# Protein composition of normal human serum from healthy donors

Serum was collected by venipuncture from healthy volunteers who tested negative for antibodies against Chlamydia trachomatis. This serum served as the source of complement and other serum proteins in experiments on complement deposition on the bacterium, and it was analysed directly without any bacteria.

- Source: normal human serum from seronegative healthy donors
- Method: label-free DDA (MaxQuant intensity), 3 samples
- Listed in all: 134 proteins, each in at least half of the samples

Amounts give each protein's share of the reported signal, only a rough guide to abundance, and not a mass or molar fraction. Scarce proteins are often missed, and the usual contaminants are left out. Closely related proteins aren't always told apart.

| Rank | Gene | Name | Share (ppm) | Detected in |
| --- | --- | --- | --- | --- |
| 1 | ALB | Albumin | 310000 | 3/3 |
| 2 | A2M | Alpha-2-macroglobulin | 94000 | 3/3 |
| 3 | APOA1 | Apolipoprotein A-I | 70000 | 3/3 |
| 4 | C3 | Complement C3 | 67000 | 3/3 |
| 5 | SERPINA1 | Alpha-1-antitrypsin | 45000 | 3/3 |
| 6 | IGHG1 | Immunoglobulin gamma-1 heavy chain | 41000 | 3/3 |
| 7 | TF | Serotransferrin | 31000 | 3/3 |
| 8 | IGKC | Immunoglobulin kappa constant | 26000 | 3/3 |
| 9 | HP | Haptoglobin | 26000 | 3/3 |
| 10 | APOB | Apolipoprotein B-100 | 24000 | 3/3 |
| 11 | HPX | Hemopexin | 22000 | 3/3 |
| 12 | IGLC3/IGLC2/IGLC6/… | Immunoglobulin lambda constant 3 | 18000 | 3/3 |
| 13 | C4B | Complement C4-B | 17000 | 3/3 |
| 14 | IGHG2 | Immunoglobulin heavy constant gamma 2 | 15000 | 3/3 |
| 15 | IGHA1 | Immunoglobulin heavy constant alpha 1 | 11000 | 3/3 |
| 16 | ITIH2 | Inter-alpha-trypsin inhibitor heavy chain H2 | 11000 | 3/3 |
| 17 | CP | Ceruloplasmin | 10000 | 3/3 |
| 18 | SERPINA3 | Alpha-1-antichymotrypsin | 8600 | 3/3 |
| 19 | IGHG3 | Immunoglobulin heavy constant gamma 3 | 8500 | 3/3 |
| 20 | AHSG | Alpha-2-HS-glycoprotein | 7900 | 3/3 |
| 21 | FN1 | Fibronectin | 7700 | 3/3 |
| 22 | GC | Vitamin D-binding protein | 6600 | 3/3 |
| 23 | A1BG | Alpha-1B-glycoprotein | 6000 | 3/3 |
| 24 | ITIH1 | Inter-alpha-trypsin inhibitor heavy chain H1 | 5900 | 3/3 |
| 25 | TTR | Transthyretin | 5300 | 3/3 |
| 26 | PLG | Plasminogen | 5000 | 3/3 |
| 27 | APOA2 | Apolipoprotein A-II | 4900 | 3/3 |
| 28 | ITIH4 | Inter-alpha-trypsin inhibitor heavy chain H4 | 4800 | 3/3 |
| 29 | F2 | Prothrombin | 4800 | 3/3 |
| 30 | APOA4 | Apolipoprotein A-IV | 4400 | 3/3 |
| 31 | SERPINC1 | Antithrombin-III | 4400 | 3/3 |
| 32 | SERPING1 | Plasma protease C1 inhibitor | 4300 | 3/3 |
| 33 | CFB | Complement factor B | 4200 | 3/3 |
| 34 | VTN | Vitronectin | 4000 | 3/3 |
| 35 | KNG1 | Kininogen-1 | 3900 | 3/3 |
| 36 | CFH | Complement factor H | 3800 | 3/3 |
| 37 | APOH | Beta-2-glycoprotein 1 | 3700 | 3/3 |
| 38 | IGHM | Immunoglobulin heavy constant mu | 3300 | 3/3 |
| 39 | HRG | Histidine-rich glycoprotein | 3100 | 3/3 |
| 40 | PON1 | Serum paraoxonase/arylesterase 1 | 2900 | 3/3 |
| 41 | GSN | Gelsolin | 2700 | 3/3 |
| 42 | ORM1 | Alpha-1-acid glycoprotein 1 | 2200 | 3/3 |
| 43 | CLU | Clusterin | 2200 | 3/3 |
| 44 | C5 | Complement C5 | 1800 | 3/3 |
| 45 | HBA1 | Hemoglobin subunit alpha | 1700 | 3/3 |
| 46 | AGT | Angiotensinogen | 1700 | 3/3 |
| 47 | HBB | Hemoglobin subunit beta | 1600 | 3/3 |
| 48 | SERPINF2 | Alpha-2-antiplasmin | 1500 | 3/3 |
| 49 | PGLYRP2 | N-acetylmuramoyl-L-alanine amidase | 1400 | 3/3 |
| 50 | IGHG4 | Immunoglobulin heavy constant gamma 4 | 1400 | 3/3 |
| 51 | SERPIND1 | Heparin cofactor 2 | 1400 | 3/3 |
| 52 | HPR | Haptoglobin-related protein | 1100 | 3/3 |
| 53 | IGHD | Immunoglobulin delta heavy chain | 980 | 3/3 |
| 54 | AMBP | Protein AMBP | 970 | 3/3 |
| 55 | C1R | Complement C1r subcomponent | 870 | 3/3 |
| 56 | AFM | Afamin | 860 | 3/3 |
| 57 | C9 | Complement component C9 | 830 | 3/3 |
| 58 | C1S | Complement C1s subcomponent | 800 | 3/3 |
| 59 | SERPINA4 | Kallistatin | 730 | 3/3 |
| 60 | CFI | Complement factor I | 710 | 3/3 |
| 61 | APOE | Apolipoprotein E | 700 | 3/3 |
| 62 | IGKV3-20/IGKV3D-20 | Immunoglobulin kappa variable 3-20 | 640 | 3/3 |
| 63 | SERPINA7 | Thyroxine-binding globulin | 640 | 3/3 |
| 64 | APOC1 | Apolipoprotein C-I | 610 | 3/3 |
| 65 | PROS1 | Vitamin K-dependent protein S | 570 | 3/3 |
| 66 | SERPINA6 | Corticosteroid-binding globulin | 560 | 3/3 |
| 67 | APOC3 | Apolipoprotein C-III | 560 | 3/3 |
| 68 | SERPINF1 | Pigment epithelium-derived factor | 560 | 3/3 |
| 69 | IGHV3-7/IGHV3-20/IGHV3-21/… | Immunoglobulin heavy variable 3-7 | 560 | 3/3 |
| 70 | F12 | Coagulation factor XII | 520 | 3/3 |
| 71 | IGFALS | Insulin-like growth factor-binding protein complex acid labile subunit | 500 | 3/3 |
| 72 | PPBP | Platelet basic protein | 480 | 3/3 |
| 73 | IGHV3-66/IGHV3-30-5/IGHV3-30-3/… | Immunoglobulin heavy variable 3-66 | 460 | 3/3 |
| 74 | LUM | Lumican | 420 | 3/3 |
| 75 | AZGP1 | Zinc-alpha-2-glycoprotein | 420 | 3/3 |
| 76 | C8B | Complement component C8 beta chain | 410 | 3/3 |
| 77 | PF4 | Platelet factor 4 | 400 | 3/3 |
| 78 | C8G | Complement component C8 gamma chain | 390 | 3/3 |
| 79 | C4BPA | C4b-binding protein alpha chain | 370 | 3/3 |
| 80 | C7 | Complement component C7 | 360 | 3/3 |
| 81 | P0DOX7 | Immunoglobulin kappa light chain | 330 | 3/3 |
| 82 | C1QA | Complement C1q subcomponent subunit A | 330 | 3/3 |
| 83 | KLKB1 | Plasma kallikrein | 330 | 3/3 |
| 84 | C1QC | Complement C1q subcomponent subunit C | 320 | 2/3 |
| 85 | IGLL5/IGLC1 | Immunoglobulin lambda-1 light chain | 310 | 3/3 |
| 86 | APOC2 | Apolipoprotein C-II | 310 | 3/3 |
| 87 | IGHV5-51 | Immunoglobulin heavy variable 5-51 | 290 | 3/3 |
| 88 | IGHA2 | Immunoglobulin alpha-2 heavy chain | 270 | 3/3 |
| 89 | C6 | Complement component C6 | 270 | 3/3 |
| 90 | LRG1 | Leucine-rich alpha-2-glycoprotein | 260 | 3/3 |
| 91 | C8A | Complement component C8 alpha chain | 250 | 3/3 |
| 92 | SHBG | Sex hormone-binding globulin | 240 | 3/3 |
| 93 | IGKV4-1 | Immunoglobulin kappa variable 4-1 | 230 | 3/3 |
| 94 | C1QB | Complement C1q subcomponent subunit B | 210 | 3/3 |
| 95 | CLEC3B | Tetranectin | 210 | 3/3 |
| 96 | C4A | Complement C4-A | 210 | 3/3 |
| 97 | ORM2 | Alpha-1-acid glycoprotein 2 | 200 | 2/3 |
| 98 | CPN2 | Carboxypeptidase N subunit 2 | 180 | 3/3 |
| 99 | GPLD1 | Phosphatidylinositol-glycan-specific phospholipase D | 180 | 3/3 |
| 100 | C2 | Complement C2 | 170 | 3/3 |
| 101 | RBP4 | Retinol-binding protein 4 | 160 | 3/3 |
| 102 | THBS1 | Thrombospondin-1 | 150 | 3/3 |
| 103 | FTO | Alpha-ketoglutarate-dependent dioxygenase FTO | 140 | 3/3 |
| 104 | LPA | Apolipoprotein(a) | 140 | 3/3 |
| 105 | IGHV3-49 | Immunoglobulin heavy variable 3-49 | 140 | 3/3 |
| 106 | HABP2 | Factor VII-activating protease | 130 | 3/3 |
| 107 | IGHV4-34/IGHV4-38-2/IGHV4-30-4/… | Immunoglobulin heavy variable 4-34 | 120 | 3/3 |
| 108 | GPX3 | Glutathione peroxidase 3 | 100 | 3/3 |
| 109 | IGLV1-47/IGLV1-44 | Immunoglobulin lambda variable 1-47 | 90 | 2/3 |
| 110 | IGKV3D-15/IGKV3-15 | Immunoglobulin kappa variable 3D-15 | 88 | 3/3 |
| 111 | ITIH3 | Inter-alpha-trypsin inhibitor heavy chain H3 | 88 | 3/3 |
| 112 | FBLN1 | Fibulin-1 | 73 | 3/3 |
| 113 | ATRN | Attractin | 72 | 3/3 |
| 114 | IGLV1-51 | Immunoglobulin lambda variable 1-51 | 69 | 3/3 |
| 115 | CPB2 | Carboxypeptidase B2 | 51 | 3/3 |
| 116 | LBP | Lipopolysaccharide-binding protein | 45 | 3/3 |
| 117 | LGALS3BP | Galectin-3-binding protein | 43 | 3/3 |
| 118 | LCAT | Phosphatidylcholine-sterol acyltransferase | 42 | 3/3 |
| 119 | JCHAIN | Immunoglobulin J chain | 40 | 2/3 |
| 120 | MST1/MST1L | Hepatocyte growth factor-like protein | 39 | 3/3 |
| 121 | BTD | Biotinidase | 38 | 3/3 |
| 122 | F10 | Coagulation factor X | 37 | 3/3 |
| 123 | BCHE | Cholinesterase | 37 | 3/3 |
| 124 | APOM | Apolipoprotein M | 36 | 2/3 |
| 125 | PROC | Vitamin K-dependent protein C | 31 | 3/3 |
| 126 | HGFAC | Hepatocyte growth factor activator serine protease | 28 | 2/3 |
| 127 | IGKV1-17 | Immunoglobulin kappa variable 1-17 | 28 | 3/3 |
| 128 | PLTP | Phospholipid transfer protein | 24 | 3/3 |
| 129 | IGKV2-24 | Immunoglobulin kappa variable 2-24 | 19 | 2/3 |
| 130 | CNDP1 | Beta-Ala-His dipeptidase | 18 | 2/3 |
| 131 | CPN1 | Carboxypeptidase N catalytic chain | 16 | 2/3 |
| 132 | FCN3 | Ficolin-3 | 14 | 2/3 |
| 133 | SERPINA5 | Plasma serine protease inhibitor | 12 | 2/3 |
| 134 | F5 | Coagulation factor V | 11 | 3/3 |

Albumin, alpha-2-macroglobulin, apolipoprotein A-I, complement C3 and alpha-1-antitrypsin lead the list, as expected for serum, followed by immunoglobulins, transferrin and haptoglobin. Complement proteins from the classical, alternative and terminal pathways are all represented, together with regulators such as factor H, factor I and C1 inhibitor. Small amounts of haemoglobin are typical of slight haemolysis during serum preparation. Values are each protein's share of the total measured signal, not absolute concentrations.